Arabidopsis thaliana URH2 (Probable uridine nucleosidase 2) [Q8LAC4]

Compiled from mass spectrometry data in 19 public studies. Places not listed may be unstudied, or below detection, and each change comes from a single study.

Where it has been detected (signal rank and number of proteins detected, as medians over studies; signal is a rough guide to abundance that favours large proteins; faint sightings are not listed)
• seedling — rank 2000 of 5000 (6 studies, 1800 to 2700)
• cultured cells — rank 2300 of 4700 (2 studies, 1100 to 3400)
• root — rank 2700 of 6600 (5 studies, 1600 to 4300)
• cell suspension culture — rank 2600 of 4800 (1 study)
• shoot — rank 3200 of 5300 (2 studies, 2900 to 3600)
• whole plant — rank 3900 of 7700 (2 studies, 2000 to 5800)

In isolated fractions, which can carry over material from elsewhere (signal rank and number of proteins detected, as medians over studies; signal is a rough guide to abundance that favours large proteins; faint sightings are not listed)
• hypocotyl, cytosol — rank 530 of 2900 (1 study)

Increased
• seeds of Arabidopsis thaliana accession Col-0 | imbibed (48 h) vs after-ripened seeds, monosomal fraction | 3.2× (n=3)
• seedlings of Arabidopsis thaliana Col-0 | 150 mM NaCl for 2 days vs untreated, in Col-0 | 1.7× (n=3)
• shoots of 14-day-old Arabidopsis thaliana seedlings grown on MS Gelzan plates | proUBQ10::sfGFP-MfnG (OMY-producing) vs wild type | 1.8× (n=3)
• Arabidopsis thaliana Col-0 plants | nitrogen starvation vs control with nitrogen | 1.8× (n=4)
• Arabidopsis thaliana plants | nitrogen starvation vs control with nitrogen, in atg5 knockout | 1.8× (n=4)
• Arabidopsis thaliana plants | nitrogen starvation vs control with nitrogen, in atg7 knockout | 1.7× (n=4)

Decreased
• seeds of Arabidopsis thaliana accession Cvi-0 vs seeds of Arabidopsis thaliana accession Col-0 | Cvi-0 vs Col-0, imbibed seeds, polysomal fraction | 2.3× (n=3)
• whole seedlings of Arabidopsis thaliana Col-0 grown 3 days in the dark | 48 h white light vs 0 h (etiolated) | 1.8× (n=3)
• whole seedlings of Arabidopsis thaliana Col-0 grown 3 days in the dark | 72 h white light vs 0 h (etiolated) | 2.8× (n=3)
• whole seedlings of Arabidopsis thaliana Col-0 grown 3 days in the dark | 96 h white light vs 0 h (etiolated) | 2.1× (n=3)